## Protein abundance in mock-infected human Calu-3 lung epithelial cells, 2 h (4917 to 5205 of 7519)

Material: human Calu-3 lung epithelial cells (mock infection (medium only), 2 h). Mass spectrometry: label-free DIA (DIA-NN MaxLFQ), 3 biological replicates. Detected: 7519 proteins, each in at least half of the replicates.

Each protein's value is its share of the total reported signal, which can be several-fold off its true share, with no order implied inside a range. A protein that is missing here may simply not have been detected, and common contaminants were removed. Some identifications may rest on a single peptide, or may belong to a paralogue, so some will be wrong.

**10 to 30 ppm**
Mth938 domain-containing protein (AAMDC); Mitochondrial potassium channel ATP-binding subunit (ABCB8); Actin-related protein 5 (ACTR5); Guanidino acid hydrolase, mitochondrial (AGMAT); Protein argonaute-3 (AGO3); Angiotensinogen (AGT); Dol-P-Man:Man(7)GlcNAc(2)-PP-Dol alpha-1,6-mannosyltransferase (ALG12); Anaphase-promoting complex subunit 2 (ANAPC2); Ankyrin repeat and MYND domain-containing protein 2 (ANKMY2); Ankyrin repeat domain-containing protein 13A (ANKRD13A); Ankyrin repeat domain-containing protein 54 (ANKRD54); AP-4 complex subunit beta-1 (AP4B1); DNA dC->dU-editing enzyme APOBEC-3C (APOBEC3C); Arf-GAP with Rho-GAP domain, ANK repeat and PH domain-containing protein 1 (ARAP1); Arf-GAP with Rho-GAP domain, ANK repeat and PH domain-containing protein 3 (ARAP3); Histone chaperone ASF1A (ASF1A); Arginyl-tRNA--protein transferase 1 (ATE1); Cysteine protease ATG4B (ATG4B); Potassium-transporting ATPase alpha chain 2 (ATP12A); ATP synthase mitochondrial F1 complex assembly factor 2 (ATPAF2); Serine/threonine-protein kinase ATR (ATR); BAG family molecular chaperone regulator 4 (BAG4); HMG box transcription factor BBX (BBX); B-cell CLL/lymphoma 7 protein family member C (BCL7C); B-cell CLL/lymphoma 9-like protein (BCL9L); Dehydrogenase/reductase SDR family member 6 (BDH2).
BET1 homolog (BET1); Biorientation of chromosomes in cell division protein 1-like 1 (BOD1L1); BRCA1-associated protein (BRAP); Uncharacterized protein C1orf226 (C1orf226); Uncharacterized protein C1orf50 (C1orf50); C2 domain-containing protein 5 (C2CD5); UPF0489 protein C5orf22 (C5orf22); Bombesin receptor-activated protein C6orf89 (C6orf89); Splicing factor C9orf78 (C9orf78); Guided entry of tail-anchored proteins factor CAMLG (CAMLG); Calmodulin-regulated spectrin-associated protein 2 (CAMSAP2); E3 ubiquitin-protein ligase CBL-C (CBLC); Thyroid transcription factor 1-associated protein 26 (CCDC59); Cyclin-H (CCNH); CD99 antigen (CD99); Hsp90 co-chaperone Cdc37-like 1 (CDC37L1); Cdc42 effector protein 1 (CDC42EP1); Borealin (CDCA8); Cyclin-dependent kinase 13 (CDK13); Mitochondrial tRNA methylthiotransferase CDK5RAP1 (CDK5RAP1); Cerebellar degeneration-related protein 2 (CDR2); Centrosomal protein of 170 kDa protein B (CEP170B); Cocaine esterase (CES2); Cytosolic iron-sulfur assembly component 3 (CIAO3); Claudin-7 (CLDN7); COX assembly mitochondrial protein 2 homolog (CMC2).
Collagen alpha-1(III) chain (COL3A1); COMM domain-containing protein 10 (COMMD10); COMM domain-containing protein 7 (COMMD7); COMM domain-containing protein 8 (COMMD8); Heme A synthase COX15 (COX15); ATP-dependent DNA helicase DDX31 (DDX31); Deoxyhypusine synthase (DHPS); Dehydrogenase/reductase SDR family member 13 (DHRS13); ATP-dependent RNA helicase DHX33 (DHX33); Dynamin-1 (DNM1); Dedicator of cytokinesis protein 9 (DOCK9); Dolichol-phosphate mannosyltransferase subunit 3 (DPM3); tRNA-uridine aminocarboxypropyltransferase 2 (DTWD2); Protein ecdysoneless homolog (ECD); Protein ECT2 (ECT2); Protein EFR3 homolog A (EFR3A); eIF-2-alpha kinase GCN2 (EIF2AK4); Mitochondrial enolase superfamily member 1 (ENOSF1); EGF domain-specific O-linked N-acetylglucosamine transferase (EOGT); ETS domain-containing transcription factor ERF (ERF); Glutamate-rich protein 1 (ERICH1); Exostosin-2 (EXT2); Protein FAM118A (FAM118A); Protein FAM241B (FAM241B); Protein FAM3A (FAM3A); Protein FAM89A (FAM89A).
Fanconi anemia group D2 protein (FANCD2); F-box/LRR-repeat protein 6 (FBXL6); IgG receptor FcRn large subunit p51 (FCGRT); Fibroblast growth factor receptor 4 (FGFR4); Acidic fibroblast growth factor intracellular-binding protein (FIBP); Ribitol 5-phosphate transferase FKRP (FKRP); Choline/ethanolamine transporter FLVCR1 (FLVCR1); Hepatocyte nuclear factor 3-alpha (FOXA1); Forkhead box protein P1 (FOXP1); Ganglioside-induced differentiation-associated protein 1 (GDAP1); ADP-ribosylation factor-binding protein GGA3 (GGA3); Gametogenetin-binding protein 2 (GGNBP2); DNA replication complex GINS protein SLD5 (GINS4); Guanine nucleotide-binding protein subunit beta-like protein 1 (GNB1L); GPN-loop GTPase 3 (GPN3); General transcription factor IIH subunit 3 (GTF2H3); HAUS augmin-like complex subunit 5 (HAUS5); Guanosine-3',5'-bis(diphosphate) 3'-pyrophosphohydrolase MESH1 (HDDC3); E3 ISG15--protein ligase HERC5 (HERC5); Biotin--protein ligase (HLCS); BLOC-2 complex member HPS3 (HPS3); Iron-sulfur cluster co-chaperone protein HscB (HSCB); Intraflagellar transport protein 81 homolog (IFT81); Inhibin beta A chain (INHBA); Integrator complex subunit 7 (INTS7); Interleukin-1 receptor-associated kinase 4 (IRAK4).
Inositol-trisphosphate 3-kinase C (ITPKC); Intermediate conductance calcium-activated potassium channel protein 4 (KCNN4); BTB/POZ domain-containing protein KCTD14 (KCTD14); Kinesin-like protein KIF22 (KIF22); Krueppel-like factor 5 (KLF5); Laminin subunit alpha-4 (LAMA4); La-related protein 6 (LARP6); Lysophospholipid acyltransferase LPCAT4 (LPCAT4); Acyl-CoA:lysophosphatidylglycerol acyltransferase 1 (LPGAT1); Leucine-rich repeat-containing protein 57 (LRRC57); Alpha-mannosidase 2C1 (MAN2C1); MAP/microtubule affinity-regulating kinase 3 (MARK3); Acyl-coenzyme A thioesterase MBLAC2 (MBLAC2); MBT domain-containing protein 1 (MBTD1); Methylmalonyl-CoA epimerase, mitochondrial (MCEE); Histone-lysine N-methyltransferase MECOM (MECOM); Matrix metalloproteinase-14 (MMP14); MORF4 family-associated protein 1 (MRFAP1); rRNA methyltransferase 2, mitochondrial (MRM2); Small ribosomal subunit protein uS12m (MRPS12); DNA mismatch repair protein Msh3 (MSH3); Methionyl-tRNA formyltransferase, mitochondrial (MTFMT); Phosphatidylinositol-3,5-bisphosphate 3-phosphatase MTMR2 (MTMR2); Methionine synthase (MTR); Mitochondrial ubiquitin ligase activator of NFKB 1 (MUL1); Myosin regulatory light polypeptide 9 (MYL9).
NEDD4-binding protein 1 (N4BP1); N-alpha-acetyltransferase 40 (NAA40); Neurobeachin (NBEA); Nuclear distribution protein nudE homolog 1 (NDE1); Protein arginine methyltransferase NDUFAF7, mitochondrial (NDUFAF7); Neurofibromin (NF1); Merlin (NF2); Nuclear transcription factor Y subunit alpha (NFYA); NF-kappa-B inhibitor-interacting Ras-like protein 2 (NKIRAS2); BOS complex subunit NOMO1 (NOMO1); H/ACA ribonucleoprotein complex subunit 3 (NOP10); Nephronectin (NPNT); Nuclear respiratory factor 1 (NRF1); E3 SUMO-protein ligase NSE2 (NSMCE2); ADP-ribose glycohydrolase OARD1 (OARD1); 2-oxoglutarate dehydrogenase-like, mitochondrial (OGDHL); 5-oxoprolinase (OPLAH); Optineurin (OPTN); Origin recognition complex subunit 3 (ORC3); ORM1-like protein 2 (ORMDL2); Oxysterol-binding protein-related protein 11 (OSBPL11); 3-oxoacyl-[acyl-carrier-protein] synthase, mitochondrial (OXSM); Proton-activated chloride channel (PACC1); Poly(ADP-ribose) glycohydrolase (PARG); Propionyl-CoA carboxylase alpha chain, mitochondrial (PCCA); Pre-mRNA cleavage complex 2 protein Pcf11 (PCF11).
PDZ and LIM domain protein 2 (PDLIM2); All trans-polyprenyl-diphosphate synthase PDSS2 (PDSS2); Peroxisomal ATPase PEX1 (PEX1); Peroxisomal membrane protein PEX13 (PEX13); Peroxisomal ATPase PEX6 (PEX6); PiggyBac transposable element-derived protein 5 (PGBD5); Polyhomeotic-like protein 3 (PHC3); Phosphatidylinositol 4-kinase alpha (PI4KA); Protein PIGBOS1 (PIGBOS1); GPI ethanolamine phosphate transferase 3, catalytic subunit (PIGO); Phosphatidylinositol N-acetylglucosaminyltransferase subunit P (PIGP); Phosphatidylinositol 4,5-bisphosphate 3-kinase catalytic subunit beta isoform (PIK3CB); E3 ubiquitin-protein ligase Praja-2 (PJA2); Polycystin-2 (PKD2); Tissue-type plasminogen activator (PLAT); Pleckstrin homology domain-containing family G member 3 (PLEKHG3); Polyisoprenoid diphosphate/phosphate phosphohydrolase PLPP6 (PLPP6); Mismatch repair endonuclease PMS2 (PMS2); Patatin-like phospholipase domain-containing protein 6 (PNPLA6); DNA polymerase iota (POLI); DNA-directed RNA polymerase III subunit RPC3 (POLR3C); Serine/threonine-protein phosphatase 4 regulatory subunit 3B (PPP4R3B); DNA primase small subunit (PRIM1); Proline and serine-rich protein 2 (PROSER2); Prostamide/prostaglandin F synthase (PRXL2B); Tyrosine-protein phosphatase non-receptor type 9 (PTPN9).
Peroxisomal membrane protein 4 (PXMP4); R3H domain-containing protein 2 (R3HDM2); Ras-related protein Rab-7L1 (RAB29); Rab-3A-interacting protein (RAB3IP); Ras-related protein Rab-4B (RAB4B); Geranylgeranyl transferase type-2 subunit beta (RABGGTB); Ras-specific guanine nucleotide-releasing factor RalGPS2 (RALGPS2); Rap1 GTPase-activating protein 1 (RAP1GAP); CAAX prenyl protease 2 (RCE1); RalBP1-associated Eps domain-containing protein 1 (REPS1); Riboflavin kinase (RFK); Ribosomal oxygenase 2 (RIOX2); Required for meiotic nuclear division protein 1 homolog (RMND1); Ribonuclease H2 subunit C (RNASEH2C); E3 ubiquitin-protein ligase RNF114 (RNF114); E3 ubiquitin ligase RNF121 (RNF121); E3 ubiquitin-protein ligase RNF149 (RNF149); RNA polymerase II-associated protein 1 (RPAP1); Ribosomal protein S6 kinase alpha-1 (RPS6KA1); Ras-responsive element-binding protein 1 (RREB1); Ribonucleoside-diphosphate reductase large subunit (RRM1); Ribonucleoside-diphosphate reductase subunit M2 B (RRM2B); RUN domain-containing protein 1 (RUNDC1); Runt-related transcription factor 1 (RUNX1); Secernin-3 (SCRN3); Protein transport protein Sec24D (SEC24D).
Protein adenylyltransferase SelO, mitochondrial (SELENOO); Splicing factor, suppressor of white-apricot homolog (SFSWAP); Sphingosine-1-phosphate phosphatase 2 (SGPP2); N-sulphoglucosamine sulphohydrolase (SGSH); SH2 domain-containing protein 3A (SH2D3A); SH3KBP1-binding protein 1 (SHKBP1); Protein Shroom3 (SHROOM3); Monocarboxylate transporter 2 (SLC16A7); Zinc transporter 6 (SLC30A6); Solute carrier family 35 member B1 (SLC35B1); Sodium-coupled neutral amino acid symporter 1 (SLC38A1); Solute carrier family 38 member 10 (SLC38A10); Solute carrier family 66 member 3 (SLC66A3); Sodium- and chloride-dependent neutral and basic amino acid transporter B(0+) (SLC6A14); Pre-mRNA-splicing factor SLU7 (SLU7); SWI/SNF-related matrix-associated actin-dependent regulator of chromatin subfamily A member 1 (SMARCA1); SWI/SNF-related matrix-associated actin-dependent regulator of chromatin subfamily A member 2 (SMARCA2); Smad nuclear-interacting protein 1 (SNIP1); Sorting nexin-7 (SNX7); Sp110 nuclear body protein (SP110); Spindlin-1 (SPIN1); Serine protease inhibitor Kazal-type 1 (SPINK1); Signal peptide peptidase-like 2A (SPPL2A); Serine/threonine-protein kinase 25 (STK25); Sulfite oxidase, mitochondrial (SUOX); Transforming acidic coiled-coil-containing protein 3 (TACC3).
Transport and Golgi organization protein 2 homolog (TANGO2); TRAF family member-associated NF-kappa-B activator (TANK); Protein TASOR (TASOR); TBC1 domain family member 2B (TBC1D2B); TRPM8 channel-associated factor 1 (TCAF1); Transcription factor 20 (TCF20); Alpha-globin transcription factor CP2 (TFCP2); Tissue factor pathway inhibitor 2 (TFPI2); Thiamine-triphosphatase (THTPA); Protein timeless homolog (TIMELESS); Mitochondrial import inner membrane translocase subunit Tim17-A (TIMM17A); Transmembrane protein 201 (TMEM201); Transmembrane protein 209 (TMEM209); Transmembrane protein 223 (TMEM223); Tumor necrosis factor receptor superfamily member 12A (TNFRSF12A); Target of EGR1 protein 1 (TOE1); Torsin-1B (TOR1B); Cellular tumor antigen p53 (TP53); Two pore channel protein 1 (TPCN1); Taperin (TPRN); Trafficking protein particle complex subunit 11 (TRAPPC11); Trafficking protein particle complex subunit 12 (TRAPPC12); E3 ubiquitin-protein ligase TRIM38 (TRIM38); Tuberin (TSC2); 18S rRNA aminocarboxypropyltransferase (TSR3); Tubulin beta-8 chain (TUBB8).
Thioredoxin reductase 2, mitochondrial (TXNRD2); Ubiquitin-conjugating enzyme E2 E3 (UBE2E3); UbiA prenyltransferase domain-containing protein 1 (UBIAD1); UBX domain-containing protein 6 (UBXN6); BRCA1-A complex subunit RAP80 (UIMC1); Protein unc-93 homolog B1 (UNC93B1); Regulator of nonsense transcripts 3B (UPF3B); Vesicle-associated membrane protein 3 (VAMP3); Vang-like protein 1 (VANGL1); Vam6/Vps39-like protein (VPS39); Serine/threonine-protein kinase VRK2 (VRK2); WD repeat-containing protein 54 (WDR54); Integrator complex assembly factor WDR73 (WDR73); WD repeat-containing protein 89 (WDR89); WD repeat domain phosphoinositide-interacting protein 1 (WIPI1); Protein wntless homolog (WLS); Telomerase Cajal body protein 1 (WRAP53); NEDD4-like E3 ubiquitin-protein ligase WWP2 (WWP2); Zinc finger and BTB domain-containing protein 7B (ZBTB7B); Zinc finger CCCH domain-containing protein 7A (ZC3H7A); Zinc finger CCCH-type antiviral protein 1-like (ZC3HAV1L); Palmitoyltransferase ZDHHC20 (ZDHHC20); Palmitoyltransferase ZDHHC3 (ZDHHC3); Zinc finger C3H1 domain-containing protein (ZFC3H1); Zinc finger MIZ domain-containing protein 2 (ZMIZ2); Zinc finger MYM-type protein 3 (ZMYM3).
Zinc finger protein 609 (ZNF609); Zinc finger protein 671 (ZNF671); Zinc finger protein 787 (ZNF787).